**Arabidopsis thaliana Chalcone--flavanone isomerase 1 (CHI1)**

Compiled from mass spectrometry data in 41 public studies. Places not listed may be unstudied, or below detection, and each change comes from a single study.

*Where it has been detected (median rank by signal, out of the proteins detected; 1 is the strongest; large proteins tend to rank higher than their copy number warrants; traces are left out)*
- seed | #1100 of 7800 (1 study)
- shoot | #1100 of 6000 (3 studies, 790 to 2000)
- root | #1300 of 5700 (6 studies, 270 to 3500)
- dry seed | #1100 of 2800 (1 study)
- leaf epidermis (Arabidopsis thaliana with Fusarium graminearum) | #1200 of 3600 (1 study)
- leaf epidermis | #1300 of 3700 (1 study)
- seedling | #1400 of 4300 (15 studies, middle half 1100 to 1600)
- seedling (Arabidopsis thaliana with Actinacidiphila bryophytorum) | #1100 of 2400 (1 study)
- leaf | #1300 of 3000 (6 studies, 910 to 2700)
- seedling (Arabidopsis thaliana with Actinacidiphila cocklensis) | #1200 of 2400 (1 study)
- whole plant | #1900 of 4600 (5 studies, 890 to 2800)
- rosette | #2100 of 3800 (3 studies, 810 to 2200)
- mature pollen | #2100 of 3700 (1 study)

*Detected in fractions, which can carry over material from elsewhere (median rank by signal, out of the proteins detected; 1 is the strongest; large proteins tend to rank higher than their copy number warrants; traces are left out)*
- seed, monosomes | #740 of 6300 (1 study)
- seed, polysomes | #1100 of 6400 (1 study)

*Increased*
- leaves of five-week-old Arabidopsis thaliana plants | 24 h high light vs control light, wild type | 2x (n=3)
- leaves of five-week-old Arabidopsis thaliana plants | 24 h high light vs control light, UPP amiRNA knockdown | 2.2x (n=3)
- apoplastic cell wall-associated proteins extracted with CaCl2 from rosettes of Arabidopsis thaliana accession Col-0 | cold acclimation vs non-acclimated | 4.5x (n=4)
- seeds of Arabidopsis thaliana accession Cvi-0 vs seeds of Arabidopsis thaliana accession Col-0 | Cvi-0 vs Col-0, imbibed seeds, monosomal fraction | 11x (n=3)
- seeds of Arabidopsis thaliana accession Cvi-0 vs seeds of Arabidopsis thaliana accession Col-0 | Cvi-0 vs Col-0, imbibed seeds, polysomal fraction | 8.6x (n=3)
- whole seedlings of Arabidopsis thaliana Col-0 grown 3 days in the dark | 12 h white light vs 0 h (etiolated) | 1.7x (n=3)
- whole seedlings of Arabidopsis thaliana Col-0 grown 3 days in the dark | 24 h white light vs 0 h (etiolated) | 2.1x (n=3)
- whole seedlings of Arabidopsis thaliana Col-0 grown 3 days in the dark | 48 h white light vs 0 h (etiolated) | 2.9x (n=3)
- whole seedlings of Arabidopsis thaliana Col-0 grown 3 days in the dark | 72 h white light vs 0 h (etiolated) | 3.3x (n=3)
- whole seedlings of Arabidopsis thaliana Col-0 grown 3 days in the dark | 96 h white light vs 0 h (etiolated) | 3.1x (n=3)
- 3-day-old Arabidopsis thaliana seedlings | bpg2 mutant with heterozygous uS10c deletion vs wild type | 1.7x (n=3)
- rof1 rof2 double mutant Arabidopsis thaliana seedlings vs wild-type Arabidopsis thaliana seedlings | rof1 rof2 double mutant vs wild type, both at 22 °C | 1.7x (n=3)
- 6-day-old Arabidopsis thaliana Col-0 seedlings | lincomycin vs untreated, in Col-0 | 1.8x (n=3)
- 6-day-old Arabidopsis thaliana gun1-102 mutant seedlings | lincomycin vs untreated, in gun1-102 mutant | 1.8x (n=3)
- shoots of 14-day-old Arabidopsis thaliana seedlings grown on MS Gelzan plates | proUBQ10::sfGFP-MfnG (OMY-producing) vs wild type | 2.4x (n=3)
- Arabidopsis thaliana plants | carbon starvation vs control with carbon, in atg7 knockout | 1.6x (n=4)
- Arabidopsis thaliana plants | nitrogen starvation vs control with nitrogen, in atg7 knockout | 1.7x (n=4)
- Arabidopsis thaliana plants | nitrogen starvation vs control with nitrogen, in atg8 nine-gene mutant | 1.5x (n=4)

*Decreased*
- roots of Arabidopsis thaliana seedlings | G. diazotrophicus PAL5 volatiles (21 days) vs no volatiles | 2.6x (n=3)
- roots of 11-day-old Arabidopsis thaliana seedlings | 10 mM KNO3 vs 1 mM KNO3, in Col-0 wild type | 1.5x (n=4)

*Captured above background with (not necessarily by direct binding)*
- anti-FLAG pull-downs from roots of Arabidopsis thaliana fei1fei2 seedlings | FLAG-tagged wild-type HSP70-1 pull-down vs untagged control | 2.3x (n=6)